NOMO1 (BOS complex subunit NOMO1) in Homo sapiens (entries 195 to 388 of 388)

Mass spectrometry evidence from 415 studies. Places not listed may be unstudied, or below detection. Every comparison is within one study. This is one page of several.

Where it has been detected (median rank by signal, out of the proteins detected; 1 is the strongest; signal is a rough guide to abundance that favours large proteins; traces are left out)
DKFZ-BT40 cells | rank 2300 of 5600 (1 study)
intrahepatic cholangiocarcinoma cell lines | rank 1600 of 2700 (1 study)
OVSAHO cells | rank 2200 of 5000 (1 study)
H460 cells | rank 2500 of 6500 (1 study)
HepaRG cells | rank 1500 of 2400 (1 study)
anterior lens capsule | rank 2300 of 5500 (1 study)
skin | rank 2300 of 5400 (1 study)
NBL-S cells | rank 2000 of 3900 (1 study)
HCT116 cells | rank 2400 of 5600 (12 studies, middle half 990 to 4000)
urinary bladder | rank 2100 of 4600 (1 study)
CD4+ T cells | rank 2800 of 7700 (1 study)
fibroblastic foci | rank 1700 of 2700 (1 study)
myocardium | rank 2600 of 6000 (1 study)
right ventricle myocardium | rank 1700 of 2600 (1 study)
substantia nigra | rank 2400 of 5200 (1 study)
skeletal muscle fibers | rank 1900 of 3200 (1 study)
brainstem | rank 2100 of 4000 (1 study)
iPSC-derived midbrain progenitor cells | rank 2700 of 6700 (1 study)
intermediate monocytes | rank 2200 of 4100 (1 study)
stem cell-derived islets | rank 2300 of 4700 (1 study)
SCC-25 cells | rank 2000 of 3300 (1 study)
SU-DIPGXIII cells | rank 1800 of 2600 (1 study)
NCI-H2030 cells | rank 2600 of 5600 (2 studies, 940 to 4300)
granulosa cells | rank 2300 of 4200 (2 studies, 1800 to 2700)
SK-N-BE(2) cells | rank 2800 of 6600 (2 studies, 1000 to 4700)
iPSC-derived cardiomyocytes | rank 2000 of 3200 (3 studies, 1100 to 5300)
naive T cells | rank 2600 of 5400 (1 study)
diffuse intrinsic pontine glioma cells | rank 2100 of 3300 (1 study)
MCF7 and T47D cells | rank 3100 of 7400 (1 study)
glioma stem cells | rank 3400 of 8500 (2 studies, 2000 to 4700)
soleus muscle | rank 2800 of 5800 (1 study)
HAP1 cells | rank 3200 of 7400 (4 studies, 1600 to 5300)
bile duct | rank 2500 of 4600 (1 study)
DKFZ-BT66 cells | rank 2800 of 5700 (1 study)
induced hepatocytes | rank 2900 of 5900 (1 study)
stratum corneum | rank 2300 of 3500 (1 study)
skin fibroblasts | rank 2300 of 3500 (4 studies, 670 to 3800)
MV4-11 cells | rank 3300 of 7000 (2 studies, 1500 to 5000)
endometrium | rank 2500 of 4000 (1 study)
tonsil | rank 2800 of 5000 (1 study)
CuFi-5 cells | rank 2400 of 3700 (1 study)
Hs 578T cells | rank 3000 of 5800 (1 study)
melanoma cells | rank 3100 of 6100 (2 studies, 2100 to 4100)
bone marrow mesenchymal stromal cells | rank 3100 of 5800 (1 study)
synovial fibroblasts | rank 2600 of 4100 (2 studies, 1100 to 4000)
SCC13 cells | rank 2700 of 4400 (1 study)
HSMM-C3 cells | rank 2600 of 4100 (1 study)
glioblastoma cells | rank 3400 of 6900 (2 studies, 1500 to 5300)
bronchial epithelial cells | rank 2500 of 3700 (3 studies, 650 to 3600)
VCaP cells | rank 3500 of 7100 (1 study)
occipital cortex | rank 2600 of 3800 (1 study)
A549 cells (Homo sapiens with Human adenovirus C serotype 5) | rank 3200 of 5600 (1 study)
Huh7 xenograft tumor (Homo sapiens with Mus musculus) | rank 2900 of 4400 (1 study)
A549 cells (Homo sapiens with Severe acute respiratory syndrome coronavirus 2) | rank 3200 of 5500 (2 studies, 1900 to 4600)
pancreatic duct-like organoids | rank 2900 of 4200 (1 study)
SaOS-2 cells | rank 3700 of 7000 (1 study)
MNT-1 cells | rank 3500 of 5800 (2 studies, 1800 to 5100)
N/TERT-1 keratinocytes | rank 3900 of 6900 (1 study)
Huh7 cells (Homo sapiens with MERS coronavirus) | rank 3900 of 6900 (1 study)
SW1463 cells | rank 4400 of 8600 (1 study)
bronchial epithelial cells (Homo sapiens with Severe acute respiratory syndrome-related coronavirus) | rank 3600 of 5400 (1 study)
A549-ACE2 cells | rank 3900 of 6300 (1 study)
cultured cancer cells | rank 4500 of 8300 (1 study)
pericytes (Homo sapiens with Severe acute respiratory syndrome coronavirus 2) | rank 4000 of 6500 (1 study)
placenta barrier model | rank 4200 of 7000 (1 study)
astrocytes | rank 3800 of 5600 (1 study)
Flp-In 293 cells | rank 4400 of 7700 (1 study)
pericytes | rank 4100 of 6500 (1 study)
A549-ACE2 cells (Homo sapiens with Severe acute respiratory syndrome coronavirus 2) | rank 4100 of 6300 (1 study)
pericytes (Homo sapiens with Human immunodeficiency virus 1 with Severe acute respiratory syndrome coronavirus 2) | rank 4200 of 6500 (1 study)
GP2d cells | rank 4100 of 6200 (1 study)
HEK293 Flp-In cells | rank 4900 of 8400 (1 study)
cultured breast cell line | rank 4500 of 6900 (1 study)
TT cells | rank 4900 of 8100 (1 study)
Calu-3 cells | rank 4800 of 7400 (2 studies, 4500 to 5100)
DAOY cells | rank 4900 of 7000 (1 study)
JJN-3 cells | rank 5400 of 8400 (1 study)
MEL202 R625G-DEG cells | rank 5200 of 7900 (1 study)
1321N1 cells | rank 6200 of 11000 (1 study)
trophectoderm-like cells | rank 5500 of 8600 (1 study)
Calu-3 cells (Homo sapiens with Severe acute respiratory syndrome coronavirus 2) | rank 5200 of 7400 (3 studies, 5000 to 5200)
head and neck squamous cell carcinoma tumor | rank 5800 of 9200 (1 study)
fibroblasts | rank 5300 of 7600 (1 study)
SK-MEL-28 cells | rank 6300 of 11000 (1 study)
NCI-H929 cells | rank 5900 of 8500 (1 study)
embryonic stem cells | rank 6200 of 9000 (1 study)
LS180 cells | rank 7000 of 11000 (1 study)

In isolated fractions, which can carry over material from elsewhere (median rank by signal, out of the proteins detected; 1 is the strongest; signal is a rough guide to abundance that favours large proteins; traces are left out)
HEK293T cells, SEC61b-positive ER membrane vesicles | rank 30 of 1700 (1 study)
HEK293T cells, REEP5-positive ER membrane vesicles | rank 120 of 3700 (1 study)
lung adenocarcinoma cell lines, membranes | rank 100 of 2200 (1 study)
HEK293T cells, culture medium | rank 85 of 1600 (1 study)
HCT116 cells, membranes | rank 120 of 2400 (1 study)
fibroblasts, mitochondria | rank 160 of 2300 (1 study)
L363 cells, cell surface | rank 280 of 3000 (1 study)
AMO-1 cells, cell surface | rank 300 of 2600 (1 study)
HEK293T cells, microsomes | rank 560 of 6400 (1 study)
NCCIT cells, membranes | rank 520 of 3400 (1 study)
SK-N-BE(2)-C cells, plasma membrane | rank 640 of 4900 (1 study)
glioblastoma cells, mitochondria-associated membranes | rank 800 of 7500 (1 study)
HEK293 cells, soluble fraction | rank 620 of 4200 (1 study)
kidney tubulointerstitium, cellular fraction | rank 430 of 2000 (1 study)
iPSC-derived astrocytes, culture medium | rank 560 of 3100 (1 study)
NGP cells, plasma membrane | rank 750 of 5500 (1 study)
bronchial epithelial cells, mucus | rank 690 of 4000 (1 study)
THP-1 macrophages, lipid droplets | rank 440 of 1600 (1 study)
NB-EBC1 cells, plasma membrane | rank 800 of 5000 (1 study)
NLF cells, plasma membrane | rank 790 of 4300 (1 study)
nasal epithelial cells, mucus | rank 770 of 4000 (1 study)
HEK293 cells, mitochondria | rank 900 of 5200 (2 studies, 360 to 1400)
Kelly cells, plasma membrane | rank 750 of 3400 (1 study)
SK-N-AS cells, plasma membrane | rank 860 of 4400 (1 study)
LNCaP cells, extracellular vesicles | rank 810 of 3800 (1 study)
ARH-77 cells, cell surface | rank 670 of 2500 (1 study)
foreskin fibroblasts, cytoplasm | rank 1000 of 5900 (1 study)
kidney organoids, cellular fraction | rank 880 of 4100 (1 study)
SH-SY5Y cells, plasma membrane | rank 980 of 4600 (1 study)
iPSC-derived cortical neurons, insoluble fraction | rank 890 of 3200 (1 study)
IMR-5 cells, plasma membrane | rank 1100 of 4500 (1 study)
KBM-7 cells, chromatin | rank 940 of 3200 (1 study)
NBL-S cells, plasma membrane | rank 1200 of 4800 (1 study)
A549 cells, early endosomes (Homo sapiens with Influenza A virus) | rank 1500 of 7400 (1 study)
HEK293 cells, nucleoplasm | rank 1100 of 4000 (1 study)
naive pluripotent stem cells, chromatin | rank 1600 of 5600 (1 study)
HEK293F cells, cytoplasm | rank 1600 of 5700 (1 study)
A549 cells, late endosomes (Homo sapiens with Influenza A virus) | rank 1900 of 7200 (1 study)

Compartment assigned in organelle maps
endoplasmic reticulum, including peroxisome | HCC827 cells, NCI-H322 cells, U251 cells
cytoplasm (UniProt gives endoplasmic reticulum) | MRC-5 cells, fibroblasts

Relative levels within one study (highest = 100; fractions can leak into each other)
autonomic ganglia cancer cell lines 100, pleura cancer cell lines 90, central nervous system cancer cell lines 81, thyroid cancer cells 66, down to haematopoietic and lymphoid cancer cell lines 22
HCC1569 cells 100, HCC1937 cells 59, BT-549 cells 57, SK-BR-3 cells 56, down to HCC70 cells 37
HCC1419 cells 100, BT-20 cells 77, MCF7 cells 77, CAL-51 cells 75, down to HCC1143 cells 36
BT-549 cells 100, MDA-MB-231 cells 93, HCC1937 cells 69, MDA-MB-468 cells 68, down to HCC2157 cells 23
ALL-PO cells 100, SUP-B15 cells 79, SEM cells 76, 697 cells 73, down to Kasumi-9 cells 18
SK-N-AS cells 100, CAL-33 cells 82, HEK293T cells 63, Jurkat cells 23
AsPC-1 cells 100, PANC-1 cells 7, SW1990 cells 4, HPAC cells 4, down to MIA PaCa-2 cells 3
astrocytes 100, GIN28 cells 62, GIN31 cells 58, GIN8 cells 39
MCF10A cells 100, BT-549 cells 79, MDA-MB-231 cells 35
fractions of HEK293T cells: REEP5-positive ER membrane vesicles 100, microsomes 16, whole 7
fractions of HEK293T cells: SEC61b-positive ER membrane vesicles 100, microsomes 17, whole 6

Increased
adrenocortical tumour vs normal adrenal tissue, in adrenal gland tissue from children: 1.6× (n=32)
osteogenic induction for 14 days vs growth medium (day 0), mock control cells, in human ASC/TERT1 adipose-derived mesenchymal stem cells carrying an empty vector: 1.8× (n=3)
50 µM morphine (24 h) vs untreated, in extracellular vesicles released by primary human brain microvascular endothelial cells grown in culture: 2.7× (n=3)
alpha variant SARS-CoV-2 (7 days) vs not infected, in human Calu-3 lung adenocarcinoma cells: 1.5× (n=3)
STM METTL3 inhibitor vs DMSO, in cultured human cells: 1.3× (n=4)
rosiglitazone vs solvent control, in adipocytes differentiated in culture from stromal vascular fraction cells of human subcutaneous adipose tissue: 1.8× (n=7)
cycloheximide (100 µg/ml, 24 h) vs DMSO, in human HEK293 cells: 1.3× (n=3)
MG132 vs DMSO in complete medium, in human HEK293T cells: 3.6× (n=4)
MG132 vs DMSO in cysteine-free medium, in human HEK293T cells: 3.1× (n=4)
HCMV infection (72 h) vs mock, in wild-type cells, in human HFF-1 foreskin fibroblasts: 1.6× (n=4)
RSL3 vs vehicle (DMSO), in human HT-1080 fibrosarcoma cells: 1.4× (n=3)
ATG12 knockout vs wild type, in day-12 induced neurons derived from human H9 embryonic stem cells: 1.6× (n=3)
day 4 of differentiation vs day 0 iPSCs, in human Ff-I01 iPSCs differentiated into hepatocyte-like cells in 2D culture: 2.5× (n=2)
day 7 of differentiation vs day 0 iPSCs, in human Ff-I01 iPSCs differentiated into hepatocyte-like cells in 2D culture: 2.9× (n=3)
day 9 of differentiation vs day 0 iPSCs, in human Ff-I01 iPSCs differentiated into hepatocyte-like cells in 2D culture: 2.2× (n=3)
day 11 of differentiation vs day 0 iPSCs, in human Ff-I01 iPSCs differentiated into hepatocyte-like cells in 2D culture: 2.7× (n=3); this study has 3 more such comparisons
LNCaP prostate cancer cells vs benign RWPE-1 cells, both in MEM, in human LNCaP prostate cancer cells vs human RWPE-1 benign prostate epithelial cells: 1.6× (n=3)
co-culture with MDA-MB-231 cells (24 h, Transwell) vs culture alone, in human MCF7 breast cancer cells: 1.3× (n=3)
tamoxifen-resistant (TAMR) vs parental, both serum-starved and unstimulated, in human MCF7 breast cancer cells: 1.8× (n=3)
FB23-2 (8 µM, 24 h) vs DMSO, in patient-derived SU-DIPGXIII diffuse midline glioma cells: 1.8× (n=3)

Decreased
SARS-CoV-2 infection vs mock, in primary human brain astrocytes cultured from healthy cortical tissue: 1.6× (n=3)
HIV-1 and SARS-CoV-2 co-infection vs mock, in primary human brain astrocytes cultured from healthy cortical tissue: 1.5× (n=3)
SARS-CoV-2 infection (24 h) vs mock, in human Calu-3 cells: 1.4× (n=3)
embryoid body differentiation vs undifferentiated stem cells, in embryoid bodies differentiated from human H9 embryonic stem cells vs human H9 embryonic stem cells: 1.4× (n=3)
MDA-MB-231 triple-negative breast cancer cells vs non-tumorigenic MCF-10A cells, in human MDA-MB-231 breast cancer cells vs human MCF-10A breast epithelial cells: 2.8× (n=9)
day 21 neural stem cells vs day 0 iPSCs, in 3D neural stem cell spheroids derived from human SBAD2 iPSCs by neural induction vs human SBAD2 induced pluripotent stem cells: 2.2× (n=5)
acinar cell carcinoma vs normal, in formalin-fixed paraffin-embedded pancreas tissue from people: 2.4× (n=9)
pancreatoblastoma vs normal, in formalin-fixed paraffin-embedded pancreas tissue from people: 4.1× (n=9)
pancreatic ductal adenocarcinoma vs normal, in formalin-fixed paraffin-embedded pancreas tissue from people: 3.9× (n=9)
pancreatoblastoma vs acinar cell carcinoma, in formalin-fixed paraffin-embedded pancreas tissue from people: 1.7× (n=10)
periprosthetic joint infection vs non-infectious arthroplasty failure, in sonicate fluid from arthroplasty components removed at revision surgery from people: 2.7× (n=24)
8 days vs 0 min of differentiation, in human pluripotent stem cells differentiating into cerebral organoids: 1.4× (n=4)
reconditioning with whole blood vs decellularized, in tissue-engineered human veins: 1.4× (n=15)

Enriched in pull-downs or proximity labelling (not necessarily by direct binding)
calnexin-HA pull-down vs untagged-cell pull-down, mock-infected, in anti-HA pull-downs of ER-enriched post-mitochondrial fractions from human A549 cells: 15× (n=6)
GPER1-APEX2 proximity labelling vs APEX2-NES control, in streptavidin pull-downs of biotinylated proteins from human HEK293T cells transiently expressing APEX2 fusion proteins: 6.3× (n=3)
GPER1-APEX2 with estradiol vs APEX2-NES control, in streptavidin pull-downs of biotinylated proteins from human HEK293T cells transiently expressing APEX2 fusion proteins: 5.2× (n=3)
BirA-TRIM2 wild type vs BirA alone, no proteasome inhibitor, in streptavidin pull-downs of biotinylated AviTag-ubiquitin from human HEK293T cells co-expressing HA-BirA fusions: 2.5× (n=2)
PLD3-FLAG pull-down vs untagged PLD3 control, in anti-FLAG pull-downs from human HEK293T cells co-expressing PLD3 and FICD: 8.5× (n=3)
EMC1-myc (Bpa variants) pull-down vs empty vector control, in anti-myc pull-downs from human HEK293T cells: 8.9× (n=4)
ER-tag anti-HA IP vs control-tag IP, in human HEK293T cells expressing EMC3-mScarlet epitope-tag constructs: 23× (n=3)
OB-b3 probe vs parent compound OB-b alone, in streptavidin-type (NeutrAvidin) enrichment of probe-labelled proteins from human SJSA-1 cells: quantified only in probe (n=4)
probe PP-2 vs parent compound without probe, in biotin-neutravidin enrichments of photo-crosslinked, clicked proteins from human SJSA-1 osteosarcoma cells: quantified only in probe (n=4)

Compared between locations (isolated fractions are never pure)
immune-enriched vs tumor-enriched cellular neighborhood, in archival FFPE triple-negative breast cancer tissue, laser-microdissected cellular neighborhoods: 2.1× lower (n=4)
membrane/organelle fraction vs cytosol, resting cells, in Homo sapiens CD4+ T cells: 28× higher (n=3)
isolated cerebral vessels vs bulk cortical tissue, in cortical brain tissue of healthy adult humans: 4.1× higher (n=4)
fibroblastic foci vs IPF alveoli, in laser-capture microdissected formalin-fixed lung tissue from humans: 2× lower (n=12)
nuclear vs cytoplasmic fraction, mock-infected, in Homo sapiens foreskin fibroblasts: 5.5× lower (n=3)
immortalized HCMEC/D3 cells vs primary HBMVEC, in Homo sapiens: 1.8× lower (n=3)
microsomes vs cell lysate, in human HEK293T cells expressing cleavable epitope-tagged REEP5: 2.2× higher (n=3)
microsomes vs cell lysate, in human HEK293T cells expressing cleavable epitope-tagged SEC61b: 2.4× higher (n=3)
100,000 g pellet vs 10,000 g pellet, in extracellular vesicles from conditioned medium of human Jurkat cells: 2.8× lower (n=3)
KURAMOCHI vs OVSAHO cells, in Homo sapiens: 1.6× higher (n=6)
liver sinusoidal endothelial cells vs hepatocytes, in Homo sapiens: 2× lower (n=3)
islets vs exocrine tissue, non-pregnant, in Homo sapiens: 2.3× lower (n=6)
PC3 vs 22RV1 cells, both vehicle controls in full medium, in Homo sapiens: 2.5× higher (n=2)
fibroblast-like synoviocytes vs mesenchymal stromal cells, in Homo sapiens: 1.9× lower (n=5)